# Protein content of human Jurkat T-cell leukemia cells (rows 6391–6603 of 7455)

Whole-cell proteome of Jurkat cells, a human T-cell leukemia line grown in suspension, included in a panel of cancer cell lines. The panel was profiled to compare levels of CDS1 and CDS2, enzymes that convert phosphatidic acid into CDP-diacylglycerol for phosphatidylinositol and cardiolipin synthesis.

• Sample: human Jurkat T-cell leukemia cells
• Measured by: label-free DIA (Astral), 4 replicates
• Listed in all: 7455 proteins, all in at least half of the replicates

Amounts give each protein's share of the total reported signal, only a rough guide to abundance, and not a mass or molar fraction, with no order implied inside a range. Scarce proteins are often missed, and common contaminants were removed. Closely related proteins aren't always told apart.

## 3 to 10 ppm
• ADAT3, Probable inactive tRNA-specific adenosine deaminase-like protein 3
• AKTIP, AKT-interacting protein
• APH1A, Gamma-secretase subunit APH-1A
• APOBEC3F, DNA dC->dU-editing enzyme APOBEC-3F
• ATP23, Mitochondrial inner membrane protease ATP23 homolog
• ATP9B, Probable phospholipid-transporting ATPase IIB
• BRWD1, Bromodomain and WD repeat-containing protein 1
• CCDC61, Centrosomal protein CCDC61
• CDC25B, M-phase inducer phosphatase 2
• CENATAC, Centrosomal AT-AC splicing factor
• CLK2, Dual specificity protein kinase CLK2
• COX17, Cytochrome c oxidase copper chaperone
• CRTC1, CREB-regulated transcription coactivator 1
• CYLD, Ubiquitin carboxyl-terminal hydrolase CYLD
• DDHD2, Triacylglycerol hydrolase DDHD2
• DHDDS, Dehydrodolichyl diphosphate synthase complex subunit DHDDS
• DOK1, Docking protein 1
• DST, Dystonin
• EXT2, Exostosin-2
• FAAP100, Fanconi anemia core complex-associated protein 100
• FRMD4A, FERM domain-containing protein 4A
• GGNBP2, Gametogenetin-binding protein 2
• GID8, Glucose-induced degradation protein 8 homolog
• GNPTG, N-acetylglucosamine-1-phosphotransferase subunit gamma
• GSTM1, Glutathione S-transferase Mu 1
• HEATR5A, HEAT repeat-containing protein 5A
• HMGCR, 3-hydroxy-3-methylglutaryl-coenzyme A reductase
• HOMER2, Homer protein homolog 2
• ICE1, Little elongation complex subunit 1
• ING5, Inhibitor of growth protein 5
• ITFG1, T-cell immunomodulatory protein
• KCTD21, BTB/POZ domain-containing protein KCTD21
• LIAT1, Protein LIAT1
• LIME1, Lck-interacting transmembrane adapter 1
• LIN37, Protein lin-37 homolog
• LIPT2, Octanoyl-[acyl-carrier-protein]:protein N-octanoyltransferase LIPT2, mitochondrial
• LRRC8D, Volume-regulated anion channel subunit LRRC8D
• LSM11, U7 snRNA-associated Sm-like protein LSm11
• MAN1A1, Mannosyl-oligosaccharide 1,2-alpha-mannosidase IA
• MBP, Myelin basic protein
• MEF2D, Myocyte-specific enhancer factor 2D
• MMACHC, Cyanocobalamin reductase / alkylcobalamin dealkylase
• MOSPD2, Motile sperm domain-containing protein 2
• NFIL3, Nuclear factor interleukin-3-regulated protein
• NIPA1, Magnesium transporter NIPA1
• PANK2, Pantothenate kinase 2, mitochondrial
• PANK3, Pantothenate kinase 3
• PARD6B, Partitioning defective 6 homolog beta
• POLR3H, DNA-directed RNA polymerase III subunit RPC8
• PRDM15, PR domain zinc finger protein 15
• PSRC1, Proline/serine-rich coiled-coil protein 1
• RAB15, Ras-related protein Rab-15
• RASSF1, Ras association domain-containing protein 1
• RNF149, E3 ubiquitin-protein ligase RNF149
• RRN3, RNA polymerase I-specific transcription initiation factor RRN3
• SETDB2, Histone-lysine N-methyltransferase SETDB2
• SLC17A5, Sialin
• SLC67A1, Solute carrier family 67 member A1
• SMCR8, Guanine nucleotide exchange protein SMCR8
• SMIM7, Small integral membrane protein 7
• SNX13, Sorting nexin-13
• SNX29, Sorting nexin-29
• SNX30, Sorting nexin-30
• STK35, Serine/threonine-protein kinase 35
• STN1, CST complex subunit STN1
• SZT2, KICSTOR complex protein SZT2
• TECPR2, Tectonin beta-propeller repeat-containing protein 2
• TMEM179B, Transmembrane protein 179B
• TMEM222, Transmembrane protein 222
• TNIK, TRAF2 and NCK-interacting protein kinase
• TOMM40L, Mitochondrial import receptor subunit TOM40B
• TRAF3, TNF receptor-associated factor 3
• TRAPPC10, Trafficking protein particle complex subunit 10
• UNC119, Protein unc-119 homolog A
• USP33, Ubiquitin carboxyl-terminal hydrolase 33
• VAMP4, Vesicle-associated membrane protein 4
• WASL, Actin nucleation-promoting factor WASL
• XRCC3, DNA repair protein XRCC3
• ZBED3, Zinc finger BED domain-containing protein 3
• ZDHHC6, Palmitoyltransferase ZDHHC6
• ZFP36L1, mRNA decay activator protein ZFP36L1
• ZFY/ZFX, Zinc finger Y-chromosomal protein
• ZNF460, Zinc finger protein 460
• ZNF48, Zinc finger protein 48
• ZNF507, Zinc finger protein 507
• ZNF74, Zinc finger protein 74

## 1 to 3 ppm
• ABCD1, ATP-binding cassette sub-family D member 1
• ACAD10, Acyl-CoA dehydrogenase family member 10
• AMOTL1, Angiomotin-like protein 1
• ANKRD13D, Ankyrin repeat domain-containing protein 13D
• AP1S3, AP-1 complex subunit sigma-3
• ARHGAP10, Rho GTPase-activating protein 10
• ASXL1, Polycomb group protein ASXL1
• BANP, Protein BANP
• C16orf96, Uncharacterized protein C16orf96
• C2orf76, UPF0538 protein C2orf76
• C4A/C4B, Complement C4-A
• C9orf40, Uncharacterized protein C9orf40
• CCNYL1, Cyclin-Y-like protein 1
• CLIP4, CAP-Gly domain-containing linker protein 4
• CNNM4, Metal transporter CNNM4
• CPNE2, Copine-2
• CSRP2, Cysteine and glycine-rich protein 2
• DCUN1D4, DCN1-like protein 4
• DES, Desmin
• DGLUCY, D-glutamate cyclase, mitochondrial
• DIP2A, Disco-interacting protein 2 homolog A
• DOLK, Dolichol kinase
• DPY19L3, Protein C-mannosyl-transferase DPY19L3
• EIF2AK3, Eukaryotic translation initiation factor 2-alpha kinase 3
• EMC9, ER membrane protein complex subunit 9
• ENGASE, Cytosolic endo-beta-N-acetylglucosaminidase
• ENTR1, Endosome-associated-trafficking regulator 1
• FAM120C, Constitutive coactivator of PPAR-gamma-like protein 2
• FANCA, Fanconi anemia group A protein
• FASTK, Fas-activated serine/threonine kinase
• FBXO4, F-box only protein 4
• FGD3, FYVE, RhoGEF and PH domain-containing protein 3
• FHIP1B, FHF complex subunit HOOK-interacting protein 1B
• FNDC3B, Fibronectin type III domain-containing protein 3B
• FOXJ2, Forkhead box protein J2
• FPGT, Fucose-1-phosphate guanylyltransferase
• G6PC3, Glucose-6-phosphatase 3
• GALT, Galactose-1-phosphate uridylyltransferase
• GON4L, GON-4-like protein
• HACD1, Very-long-chain (3R)-3-hydroxyacyl-CoA dehydratase 1
• HROB, Homologous recombination OB-fold protein
• IFT81, Intraflagellar transport protein 81 homolog
• ILRUN, Protein ILRUN
• KCTD18, BTB/POZ domain-containing protein KCTD18
• KDM8, Bifunctional peptidase and arginyl-hydroxylase JMJD5
• KIAA0319L, Dyslexia-associated protein KIAA0319-like protein
• KLHL42, Kelch-like protein 42
• KSR1, Kinase suppressor of Ras 1
• LRRC8C, Volume-regulated anion channel subunit LRRC8C
• MAP2K5, Dual specificity mitogen-activated protein kinase kinase 5
• MAPDA, N6-Methyl-AMP deaminase
• MAPK12, Mitogen-activated protein kinase 12
• MAPKBP1, Mitogen-activated protein kinase-binding protein 1
• MCL1, Induced myeloid leukemia cell differentiation protein Mcl-1
• MED26, Mediator of RNA polymerase II transcription subunit 26
• MEX3D, RNA-binding protein MEX3D
• MFSD5, Molybdate-anion transporter
• MYADM, Myeloid-associated differentiation marker
• MYSM1, Deubiquitinase MYSM1
• NCKAP5L, Nck-associated protein 5-like
• NCOA1, Nuclear receptor coactivator 1
• NECTIN1, Nectin-1
• NEIL3, Endonuclease 8-like 3
• NFYC, Nuclear transcription factor Y subunit gamma
• NLRC3, NLR family CARD domain-containing protein 3
• NUBPL, Iron-sulfur cluster transfer protein NUBPL
• NUCB1, Nucleobindin-1
• PBX2, Pre-B-cell leukemia transcription factor 2
• PCGF5, Polycomb group RING finger protein 5
• PDP2, [Pyruvate dehydrogenase [acetyl-transferring]]-phosphatase 2, mitochondrial
• PKP4, Plakophilin-4
• PLEKHA3, Pleckstrin homology domain-containing family A member 3
• PMAIP1, Phorbol-12-myristate-13-acetate-induced protein 1
• PMM1, Phosphomannomutase 1
• POMGNT1, Protein O-linked-mannose beta-1,2-N-acetylglucosaminyltransferase 1
• PPM1E, Protein phosphatase 1E
• PPP1R3D, Protein phosphatase 1 regulatory subunit 3D
• PTK2, Focal adhesion kinase 1
• RAB3IL1, Guanine nucleotide exchange factor for Rab-3A
• RECQL4, ATP-dependent DNA helicase Q4
• RGP1, RAB6A-GEF complex partner protein 2
• RIPOR1, Rho family-interacting cell polarization regulator 1
• RLF, Zinc finger protein Rlf
• RLIM, E3 ubiquitin-protein ligase RLIM
• RNF34, E3 ubiquitin-protein ligase RNF34
• RNF5, E3 ubiquitin-protein ligase RNF5
• RTTN, Rotatin
• RWDD2B, RWD domain-containing protein 2B
• SELENOK, Selenoprotein K
• SENP7, Sentrin-specific protease 7
• SGK3, Serine/threonine-protein kinase Sgk3
• SGO1, Shugoshin 1
• SIT1, Signaling threshold-regulating transmembrane adapter 1
• SLC15A4, Solute carrier family 15 member 4
• SLC25A44, Solute carrier family 25 member 44
• SLC44A2, Choline transporter-like protein 2
• SMDT1, Essential MCU regulator, mitochondrial
• SMIM26, Small integral membrane protein 26
• SNX16, Sorting nexin-16
• SNX24, Sorting nexin-24
• SOS1, Son of sevenless homolog 1
• SPACA9, Sperm acrosome-associated protein 9
• SPNS1, Protein spinster homolog 1
• SSBP4, Single-stranded DNA-binding protein 4
• STIL, SCL-interrupting locus protein
• STYX, Serine/threonine/tyrosine-interacting protein
• SUPT7L, STAGA complex 65 subunit gamma
• SYNJ2, Synaptojanin-2
• TAB3, TGF-beta-activated kinase 1 and MAP3K7-binding protein 3
• TBC1D31, TBC1 domain family member 31
• TEDC1, Tubulin epsilon and delta complex protein 1
• TMEM102, Transmembrane protein 102
• TMEM131, Transmembrane protein 131
• TMEM50A, Transmembrane protein 50A
• TMT1A, Thiol S-methyltransferase TMT1A
• TNRC18, Trinucleotide repeat-containing gene 18 protein
• TRIM13, E3 ubiquitin-protein ligase TRIM13
• TRNAU1AP, tRNA selenocysteine 1-associated protein 1
• TSPYL2, Testis-specific Y-encoded-like protein 2
• UBAP1, Ubiquitin-associated protein 1
• UBE3B, Ubiquitin-protein ligase E3B
• UPRT, Uracil phosphoribosyltransferase homolog
• USF1, Upstream stimulatory factor 1
• ZDHHC3, Palmitoyltransferase ZDHHC3
• ZFPM1, Zinc finger protein ZFPM1
• ZNF319, Zinc finger protein 319
• ZNF516, Zinc finger protein 516